Title: CAPS, Calcyphosin in Bos taurus

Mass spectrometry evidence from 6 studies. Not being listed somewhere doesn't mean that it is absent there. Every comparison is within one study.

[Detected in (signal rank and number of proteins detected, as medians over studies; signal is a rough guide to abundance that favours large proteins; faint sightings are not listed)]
  embryo  no. 580 of 1700 (1 study)
  submandibular gland  no. 880 of 3100 (1 study)
  anterior pituitary  no. 1700 of 3800 (1 study)
  arcuate nucleus  no. 2200 of 4300 (1 study)

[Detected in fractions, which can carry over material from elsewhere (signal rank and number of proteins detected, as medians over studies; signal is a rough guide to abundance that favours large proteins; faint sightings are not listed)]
  oviduct, decellularized extracellular matrix  no. 130 of 2500 (1 study)
  lens cortex, soluble fraction  no. 120 of 710 (1 study)

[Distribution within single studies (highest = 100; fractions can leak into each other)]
  oviduct decellularized extracellular matrix 100, endometrium decellularized extracellular matrix 10

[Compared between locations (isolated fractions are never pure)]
  endometrium vs oviduct — Bos taurus decellularized extracellular matrix — 10x lower (n=10)
  outer cortex region 2 vs inner cortex — soluble fraction of lens cortex fiber cells from bovine lenses — 3.1x higher (n=4)